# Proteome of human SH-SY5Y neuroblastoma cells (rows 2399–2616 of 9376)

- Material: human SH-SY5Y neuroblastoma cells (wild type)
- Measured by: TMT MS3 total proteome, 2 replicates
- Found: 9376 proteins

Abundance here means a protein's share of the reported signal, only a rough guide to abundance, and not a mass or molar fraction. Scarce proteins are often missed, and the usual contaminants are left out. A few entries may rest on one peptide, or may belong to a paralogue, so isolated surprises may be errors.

| gene name | accession | description | amount (%) | found in |
| --- | --- | --- | --- | --- |
| PPP2R5E | Q16537 | Serine/threonine-protein phosphatase 2A 56 kDa regulatory subunit epsilon isoform | 0.012 | 2/2 |
| NCAPD3 | P42695 | Condensin-2 complex subunit D3 | 0.012 | 2/2 |
| CKMT2 | P17540 | Creatine kinase S-type, mitochondrial | 0.012 | 2/2 |
| PQBP1 | O60828 | Polyglutamine-binding protein 1 | 0.012 | 2/2 |
| XPO4 | Q9C0E2 | Exportin-4 | 0.012 | 2/2 |
| REPS1 | Q96D71 | RalBP1-associated Eps domain-containing protein 1 | 0.012 | 2/2 |
| FNBP1 | Q96RU3 | Formin-binding protein 1 | 0.012 | 2/2 |
| AARS2 | Q5JTZ9 | Alanine--tRNA ligase, mitochondrial | 0.012 | 2/2 |
| TXNDC12 | O95881 | Thioredoxin domain-containing protein 12 | 0.012 | 2/2 |
| NEDD1 | Q8NHV4 | Protein NEDD1 | 0.012 | 2/2 |
| PITRM1 | Q5JRX3 | Presequence protease, mitochondrial | 0.012 | 2/2 |
| DHTKD1 | Q96HY7 | 2-oxoadipate dehydrogenase complex component E1 | 0.012 | 2/2 |
| PICALM | Q13492 | Phosphatidylinositol-binding clathrin assembly protein | 0.012 | 2/2 |
| RAB1B | Q9H0U4 | Ras-related protein Rab-1B | 0.012 | 2/2 |
| AGPAT1 | Q99943 | 1-acyl-sn-glycerol-3-phosphate acyltransferase alpha | 0.012 | 2/2 |
| NBEA | Q8NFP9 | Neurobeachin | 0.012 | 2/2 |
| CLPP | Q16740 | ATP-dependent Clp protease proteolytic subunit, mitochondrial | 0.012 | 2/2 |
| FYCO1 | Q9BQS8 | FYVE and coiled-coil domain-containing protein 1 | 0.012 | 2/2 |
| MRPL38 | Q96DV4 | Large ribosomal subunit protein mL38 | 0.012 | 2/2 |
| UTP4 | Q969X6 | U3 small nucleolar RNA-associated protein 4 homolog | 0.012 | 2/2 |
| POLD1 | P28340 | DNA polymerase delta catalytic subunit | 0.012 | 2/2 |
| RPL26 | P61254 | Large ribosomal subunit protein uL24 | 0.012 | 2/2 |
| CNOT2 | Q9NZN8 | CCR4-NOT transcription complex subunit 2 | 0.012 | 2/2 |
| CENPV | Q7Z7K6 | Centromere protein V | 0.012 | 2/2 |
| PRIM2 | P49643 | DNA primase large subunit | 0.012 | 2/2 |
| TANC1 | Q9C0D5 | Protein TANC1 | 0.012 | 2/2 |
| NANS | Q9NR45 | N-acetylneuraminate-9-phosphate synthase | 0.012 | 2/2 |
| EPHX2 | P34913 | Bifunctional epoxide hydrolase 2 | 0.012 | 2/2 |
| PRPSAP2 | O60256 | Phosphoribosyl pyrophosphate synthase-associated protein 2 | 0.012 | 2/2 |
| CCNT1 | O60563 | Cyclin-T1 | 0.012 | 2/2 |
| FLAD1 | Q8NFF5 | FAD synthase | 0.012 | 2/2 |
| TSC1 | Q92574 | Hamartin | 0.012 | 2/2 |
| CHID1 | Q9BWS9 | Chitinase domain-containing protein 1 | 0.012 | 2/2 |
| AASDHPPT | Q9NRN7 | L-aminoadipate-semialdehyde dehydrogenase-phosphopantetheinyl transferase | 0.012 | 2/2 |
| MRPL20 | Q9BYC9 | Large ribosomal subunit protein bL20m | 0.012 | 2/2 |
| GPD1L | Q8N335 | Glycerol-3-phosphate dehydrogenase 1-like protein | 0.012 | 2/2 |
| LSM1 | O15116 | U6 snRNA-associated Sm-like protein LSm1 | 0.012 | 2/2 |
| VPS53 | Q5VIR6 | Vacuolar protein sorting-associated protein 53 homolog | 0.012 | 2/2 |
| SBNO1 | A3KN83 | Protein strawberry notch homolog 1 | 0.012 | 2/2 |
| MRPL57 | Q9BQC6 | Large ribosomal subunit protein mL63 | 0.012 | 2/2 |
| TRA2A | Q13595 | Transformer-2 protein homolog alpha | 0.012 | 2/2 |
| TAF7 | Q15545 | Transcription initiation factor TFIID subunit 7 | 0.012 | 2/2 |
| DCUN1D5 | Q9BTE7 | DCN1-like protein 5 | 0.012 | 2/2 |
| HERC2 | O95714 | E3 ubiquitin-protein ligase HERC2 | 0.012 | 2/2 |
| ILVBL | A1L0T0 | 2-hydroxyacyl-CoA lyase 2 | 0.012 | 2/2 |
| EIF3F | O00303 | Eukaryotic translation initiation factor 3 subunit F | 0.012 | 2/2 |
| MRPL46 | Q9H2W6 | Large ribosomal subunit protein mL46 | 0.012 | 2/2 |
| SRSF10 | O75494 | Serine/arginine-rich splicing factor 10 | 0.012 | 2/2 |
| RELCH | Q9P260 | RAB11-binding protein RELCH | 0.012 | 2/2 |
| PUM2 | Q8TB72 | Pumilio homolog 2 | 0.012 | 2/2 |
| CDK2 | P24941 | Cyclin-dependent kinase 2 | 0.012 | 2/2 |
| COA1 | Q9GZY4 | Cytochrome c oxidase assembly factor 1 homolog | 0.012 | 2/2 |
| ORC2 | Q13416 | Origin recognition complex subunit 2 | 0.012 | 2/2 |
| STRIP1 | Q5VSL9 | Striatin-interacting protein 1 | 0.012 | 2/2 |
| KPNA4 | O00629 | Importin subunit alpha-3 | 0.012 | 2/2 |
| MRPL41 | Q8IXM3 | Large ribosomal subunit protein mL41 | 0.012 | 2/2 |
| HIF1AN | Q9NWT6 | Hypoxia-inducible factor 1-alpha inhibitor | 0.012 | 2/2 |
| POLR2E | P19388 | DNA-directed RNA polymerases I, II, and III subunit RPABC1 | 0.012 | 2/2 |
| ATP6V0A1 | Q93050 | V-type proton ATPase 116 kDa subunit a 1 | 0.012 | 2/2 |
| CYB5R3 | P00387 | NADH-cytochrome b5 reductase 3 | 0.012 | 2/2 |
| CASK | O14936 | Peripheral plasma membrane protein CASK | 0.012 | 2/2 |
| ZNF316 | A6NFI3 | Zinc finger protein 316 | 0.012 | 2/2 |
| MECR | Q9BV79 | Enoyl-[acyl-carrier-protein] reductase, mitochondrial | 0.012 | 2/2 |
| GNE | Q9Y223 | Bifunctional UDP-N-acetylglucosamine 2-epimerase/N-acetylmannosamine kinase | 0.012 | 2/2 |
| HDAC1 | Q13547 | Histone deacetylase 1 | 0.012 | 2/2 |
| PDCL3 | Q9H2J4 | Phosducin-like protein 3 | 0.012 | 2/2 |
| KIAA1143 | Q96AT1 | Uncharacterized protein KIAA1143 | 0.012 | 2/2 |
| MCAM | P43121 | Cell surface glycoprotein MUC18 | 0.012 | 2/2 |
| VPS33A | Q96AX1 | Vacuolar protein sorting-associated protein 33A | 0.012 | 2/2 |
| ANKRD17 | O75179 | Ankyrin repeat domain-containing protein 17 | 0.012 | 2/2 |
| PKN2 | Q16513 | Serine/threonine-protein kinase N2 | 0.012 | 2/2 |
| TGOLN2 | O43493 | Trans-Golgi network integral membrane protein 2 | 0.012 | 2/2 |
| CAMK2B | Q13554 | Calcium/calmodulin-dependent protein kinase type II subunit beta | 0.012 | 2/2 |
| PRRC2B | Q5JSZ5 | Protein PRRC2B | 0.012 | 2/2 |
| CDK9 | P50750 | Cyclin-dependent kinase 9 | 0.012 | 2/2 |
| MON2 | Q7Z3U7 | Protein MON2 homolog | 0.012 | 2/2 |
| THOC7 | Q6I9Y2 | THO complex subunit 7 | 0.012 | 2/2 |
| SETDB1 | Q15047 | Histone-lysine N-methyltransferase SETDB1 | 0.012 | 2/2 |
| PRIM1 | P49642 | DNA primase small subunit | 0.012 | 2/2 |
| FOXK2 | Q01167 | Forkhead box protein K2 | 0.012 | 2/2 |
| GSK3A | P49840 | Glycogen synthase kinase-3 alpha | 0.012 | 2/2 |
| MAPRE2 | Q15555 | Microtubule-associated protein RP/EB family member 2 | 0.012 | 2/2 |
| DDI2 | Q5TDH0 | Protein DDI1 homolog 2 | 0.012 | 2/2 |
| POLR2G | P62487 | DNA-directed RNA polymerase II subunit RPB7 | 0.012 | 2/2 |
| KIF4A | O95239 | Chromosome-associated kinesin KIF4A | 0.012 | 2/2 |
| ERLEC1 | Q96DZ1 | Endoplasmic reticulum lectin 1 | 0.012 | 2/2 |
| SAMHD1 | Q9Y3Z3 | Deoxynucleoside triphosphate triphosphohydrolase SAMHD1 | 0.012 | 2/2 |
| ADPRS | Q9NX46 | ADP-ribosylhydrolase ARH3 | 0.012 | 2/2 |
| SLC25A12 | O75746 | Electrogenic aspartate/glutamate antiporter SLC25A12, mitochondrial | 0.012 | 2/2 |
| BAG5 | Q9UL15 | BAG family molecular chaperone regulator 5 | 0.012 | 2/2 |
| RASGRP2 | Q7LDG7 | RAS guanyl-releasing protein 2 | 0.012 | 1/2 |
| UNC119 | Q13432 | Protein unc-119 homolog A | 0.012 | 2/2 |
| ZMIZ1 | Q9ULJ6 | Zinc finger MIZ domain-containing protein 1 | 0.012 | 2/2 |
| TRMT61A | Q96FX7 | tRNA (adenine(58)-N(1))-methyltransferase catalytic subunit TRMT61A | 0.012 | 2/2 |
| TMED10 | P49755 | Transmembrane emp24 domain-containing protein 10 | 0.012 | 2/2 |
| SNX2 | O60749 | Sorting nexin-2 | 0.012 | 2/2 |
| ARIH1 | Q9Y4X5 | E3 ubiquitin-protein ligase ARIH1 | 0.012 | 2/2 |
| SCML2 | Q9UQR0 | Sex comb on midleg-like protein 2 | 0.012 | 2/2 |
| ATP2B2 | Q01814 | Plasma membrane calcium-transporting ATPase 2 | 0.012 | 2/2 |
| CLIC1 | O00299 | Chloride intracellular channel protein 1 | 0.012 | 2/2 |
| TIMM13 | Q9Y5L4 | Mitochondrial import inner membrane translocase subunit Tim13 | 0.012 | 2/2 |
| DCTN5 | Q9BTE1 | Dynactin subunit 5 | 0.012 | 2/2 |
| YY1 | P25490 | Transcriptional repressor protein YY1 | 0.012 | 2/2 |
| USP15 | Q9Y4E8 | Ubiquitin carboxyl-terminal hydrolase 15 | 0.012 | 2/2 |
| MTAP | Q13126 | S-methyl-5'-thioadenosine phosphorylase | 0.012 | 2/2 |
| APAF1 | O14727 | Apoptotic protease-activating factor 1 | 0.012 | 2/2 |
| CTPS2 | Q9NRF8 | CTP synthase 2 | 0.012 | 2/2 |
| ANKRD28 | O15084 | Serine/threonine-protein phosphatase 6 regulatory ankyrin repeat subunit A | 0.012 | 2/2 |
| TBK1 | Q9UHD2 | Serine/threonine-protein kinase TBK1 | 0.011 | 2/2 |
| INTS9 | Q9NV88 | Integrator complex subunit 9 | 0.011 | 2/2 |
| ARRB2 | P32121 | Beta-arrestin-2 | 0.011 | 2/2 |
| WDR48 | Q8TAF3 | WD repeat-containing protein 48 | 0.011 | 2/2 |
| RAB6A | P20340 | Ras-related protein Rab-6A | 0.011 | 2/2 |
| PCYOX1 | Q9UHG3 | Prenylcysteine oxidase 1 | 0.011 | 2/2 |
| MAP2K6 | P52564 | Dual specificity mitogen-activated protein kinase kinase 6 | 0.011 | 2/2 |
| DCTPP1 | Q9H773 | dCTP pyrophosphatase 1 | 0.011 | 2/2 |
| POLR1A | O95602 | DNA-directed RNA polymerase I subunit RPA1 | 0.011 | 2/2 |
| NRAS | P01111 | GTPase NRas | 0.011 | 2/2 |
| HMG20B | Q9P0W2 | SWI/SNF-related matrix-associated actin-dependent regulator of chromatin subfamily E member 1-related | 0.011 | 2/2 |
| SRPRB | Q9Y5M8 | Signal recognition particle receptor subunit beta | 0.011 | 2/2 |
| CIP2A | Q8TCG1 | Protein CIP2A | 0.011 | 2/2 |
| ERCC6L | Q2NKX8 | DNA excision repair protein ERCC-6-like | 0.011 | 2/2 |
| CDC23 | Q9UJX2 | Cell division cycle protein 23 homolog | 0.011 | 2/2 |
| COASY | Q13057 | Bifunctional coenzyme A synthase | 0.011 | 2/2 |
| MRTFB | Q9ULH7 | Myocardin-related transcription factor B | 0.011 | 2/2 |
| WASF2 | Q9Y6W5 | Actin-binding protein WASF2 | 0.011 | 2/2 |
| RCL1 | Q9Y2P8 | RNA 3'-terminal phosphate cyclase-like protein | 0.011 | 2/2 |
| MRPL50 | Q8N5N7 | Large ribosomal subunit protein mL50 | 0.011 | 2/2 |
| RPTOR | Q8N122 | Regulatory-associated protein of mTOR | 0.011 | 2/2 |
| LSS | P48449 | Lanosterol synthase | 0.011 | 2/2 |
| UBR1 | Q8IWV7 | E3 ubiquitin-protein ligase UBR1 | 0.011 | 2/2 |
| NDUFAF4 | Q9P032 | NADH dehydrogenase [ubiquinone] 1 alpha subcomplex assembly factor 4 | 0.011 | 2/2 |
| ILKAP | Q9H0C8 | Integrin-linked kinase-associated serine/threonine phosphatase 2C | 0.011 | 2/2 |
| SORT1 | Q99523 | Sortilin | 0.011 | 2/2 |
| TMEM209 | Q96SK2 | Transmembrane protein 209 | 0.011 | 2/2 |
| DPCD | Q9BVM2 | Protein DPCD | 0.011 | 2/2 |
| TRMT1 | Q9NXH9 | tRNA (guanine(26)-N(2))-dimethyltransferase | 0.011 | 2/2 |
| SLC25A24 | Q6NUK1 | Mitochondrial adenyl nucleotide antiporter SLC25A24 | 0.011 | 2/2 |
| CCDC93 | Q567U6 | Coiled-coil domain-containing protein 93 | 0.011 | 2/2 |
| NUF2 | Q9BZD4 | Kinetochore protein Nuf2 | 0.011 | 2/2 |
| LMAN1 | P49257 | Protein ERGIC-53 | 0.011 | 2/2 |
| PPIL2 | Q13356 | RING-type E3 ubiquitin-protein ligase PPIL2 | 0.011 | 2/2 |
| PAK1 | Q13153 | Serine/threonine-protein kinase PAK 1 | 0.011 | 2/2 |
| AK3 | Q9UIJ7 | GTP:AMP phosphotransferase AK3, mitochondrial | 0.011 | 2/2 |
| ATP1A1 | P05023 | Sodium/potassium-transporting ATPase subunit alpha-1 | 0.011 | 2/2 |
| PUS1 | Q9Y606 | Pseudouridylate synthase 1 homolog | 0.011 | 2/2 |
| MGA | Q8IWI9 | MAX gene-associated protein | 0.011 | 2/2 |
| CDK6 | Q00534 | Cyclin-dependent kinase 6 | 0.011 | 2/2 |
| BRD1 | O95696 | Bromodomain-containing protein 1 | 0.011 | 2/2 |
| PLIN2 | Q99541 | Perilipin-2 | 0.011 | 2/2 |
| PSMD8 | P48556 | 26S proteasome non-ATPase regulatory subunit 8 | 0.011 | 2/2 |
| MTCL1 | Q9Y4B5 | Microtubule cross-linking factor 1 | 0.011 | 2/2 |
| ALDH5A1 | P51649 | Succinate-semialdehyde dehydrogenase, mitochondrial | 0.011 | 2/2 |
| PCF11 | O94913 | Pre-mRNA cleavage complex 2 protein Pcf11 | 0.011 | 2/2 |
| FARSA | Q9Y285 | Phenylalanine--tRNA ligase alpha subunit | 0.011 | 2/2 |
| UBE2D3 | P61077 | Ubiquitin-conjugating enzyme E2 D3 | 0.011 | 2/2 |
| PDPR | Q8NCN5 | Pyruvate dehydrogenase phosphatase regulatory subunit, mitochondrial | 0.011 | 2/2 |
| RER1 | O15258 | Protein RER1 | 0.011 | 2/2 |
| CCDC88C | Q9P219 | Protein Daple | 0.011 | 2/2 |
| RIDA | P52758 | 2-iminobutanoate/2-iminopropanoate deaminase | 0.011 | 2/2 |
| MAP4K4 | O95819 | Mitogen-activated protein kinase kinase kinase kinase 4 | 0.011 | 2/2 |
| SFN | P31947 | 14-3-3 protein sigma | 0.011 | 2/2 |
| TPD52 | P55327 | Tumor protein D52 | 0.011 | 2/2 |
| PPM1E | Q8WY54 | Protein phosphatase 1E | 0.011 | 2/2 |
| CENPC | Q03188 | Centromere protein C | 0.011 | 2/2 |
| NOB1 | Q9ULX3 | RNA-binding protein NOB1 | 0.011 | 2/2 |
| APMAP | Q9HDC9 | Adipocyte plasma membrane-associated protein | 0.011 | 2/2 |
| EIF1AX | P47813 | Eukaryotic translation initiation factor 1A, X-chromosomal | 0.011 | 2/2 |
| POLR2J | P52435 | DNA-directed RNA polymerase II subunit RPB11-a | 0.011 | 2/2 |
| PHC2 | Q8IXK0 | Polyhomeotic-like protein 2 | 0.011 | 2/2 |
| TOR1AIP1 | Q5JTV8 | Torsin-1A-interacting protein 1 | 0.011 | 2/2 |
| MTHFD2 | P13995 | Bifunctional methylenetetrahydrofolate dehydrogenase/cyclohydrolase, mitochondrial | 0.011 | 2/2 |
| RPF1 | Q9H9Y2 | Ribosome production factor 1 | 0.011 | 2/2 |
| NDUFV1 | P49821 | NADH dehydrogenase [ubiquinone] flavoprotein 1, mitochondrial | 0.011 | 2/2 |
| MTRES1 | Q9P0P8 | Mitochondrial transcription rescue factor 1 | 0.011 | 2/2 |
| CUL2 | Q13617 | Cullin-2 | 0.011 | 2/2 |
| TXNDC9 | O14530 | Thioredoxin domain-containing protein 9 | 0.011 | 2/2 |
| PHLDB1 | Q86UU1 | Pleckstrin homology-like domain family B member 1 | 0.011 | 2/2 |
| MED1 | Q15648 | Mediator of RNA polymerase II transcription subunit 1 | 0.011 | 2/2 |
| NT5C2 | P49902 | Cytosolic purine 5'-nucleotidase | 0.011 | 2/2 |
| CRAT | P43155 | Carnitine O-acetyltransferase | 0.011 | 2/2 |
| ACSL4 | O60488 | Long-chain-fatty-acid--CoA ligase 4 | 0.011 | 2/2 |
| PNKP | Q96T60 | Bifunctional polynucleotide phosphatase/kinase | 0.011 | 2/2 |
| CAST | P20810 | Calpastatin | 0.011 | 2/2 |
| IRF2BP2 | Q7Z5L9 | Interferon regulatory factor 2-binding protein 2 | 0.011 | 2/2 |
| SNX3 | O60493 | Sorting nexin-3 | 0.011 | 2/2 |
| CYB5B | O43169 | Cytochrome b5 type B | 0.011 | 2/2 |
| ATL3 | Q6DD88 | Atlastin-3 | 0.011 | 2/2 |
| PRKAR1A | P10644 | cAMP-dependent protein kinase type I-alpha regulatory subunit | 0.011 | 2/2 |
| POLR1G | O15446 | DNA-directed RNA polymerase I subunit RPA34 | 0.011 | 2/2 |
| NMT2 | O60551 | Glycylpeptide N-tetradecanoyltransferase 2 | 0.011 | 2/2 |
| BCAS2 | O75934 | Pre-mRNA-splicing factor SPF27 | 0.011 | 2/2 |
| USP4 | Q13107 | Ubiquitin carboxyl-terminal hydrolase 4 | 0.011 | 2/2 |
| WIZ | O95785 | Protein Wiz | 0.011 | 2/2 |
| ALDH4A1 | P30038 | Delta-1-pyrroline-5-carboxylate dehydrogenase, mitochondrial | 0.011 | 2/2 |
| SLC25A11 | Q02978 | Mitochondrial 2-oxoglutarate/malate carrier protein | 0.011 | 2/2 |
| NSD2 | O96028 | Histone-lysine N-methyltransferase NSD2 | 0.011 | 2/2 |
| SUPV3L1 | Q8IYB8 | ATP-dependent RNA helicase SUPV3L1, mitochondrial | 0.011 | 2/2 |
| WDR33 | Q9C0J8 | pre-mRNA 3' end processing protein WDR33 | 0.011 | 2/2 |
| M6PR | P20645 | Cation-dependent mannose-6-phosphate receptor | 0.011 | 2/2 |
| NCLN | Q969V3 | BOS complex subunit NCLN | 0.011 | 2/2 |
| PAIP1 | Q9H074 | Polyadenylate-binding protein-interacting protein 1 | 0.011 | 2/2 |
| CTIF | O43310 | CBP80/20-dependent translation initiation factor | 0.011 | 2/2 |
| PIGS | Q96S52 | GPI-anchor transamidase component PIGS | 0.011 | 2/2 |
| WTAP | Q15007 | Pre-mRNA-splicing regulator WTAP | 0.011 | 2/2 |
| PYCR2 | Q96C36 | Pyrroline-5-carboxylate reductase 2 | 0.011 | 2/2 |
| TACO1 | Q9BSH4 | Translational activator of cytochrome c oxidase 1 | 0.011 | 2/2 |
| NDC80 | O14777 | Kinetochore protein NDC80 homolog | 0.011 | 2/2 |
| CPE | P16870 | Carboxypeptidase E | 0.011 | 2/2 |
| TCAF1 | Q9Y4C2 | TRPM8 channel-associated factor 1 | 0.011 | 2/2 |
| SNX12 | Q9UMY4 | Sorting nexin-12 | 0.011 | 2/2 |
| TUBA4A | P68366 | Tubulin alpha-4A chain | 0.011 | 2/2 |
| PPP1R21 | Q6ZMI0 | Protein phosphatase 1 regulatory subunit 21 | 0.011 | 2/2 |
| PMVK | Q15126 | Phosphomevalonate kinase | 0.011 | 2/2 |
| YRDC | Q86U90 | Threonylcarbamoyl-AMP synthase | 0.011 | 2/2 |
| WDR11 | Q9BZH6 | WD repeat-containing protein 11 | 0.011 | 2/2 |
| WDR26 | Q9H7D7 | WD repeat-containing protein 26 | 0.011 | 2/2 |
| LRRC40 | Q9H9A6 | Leucine-rich repeat-containing protein 40 | 0.011 | 2/2 |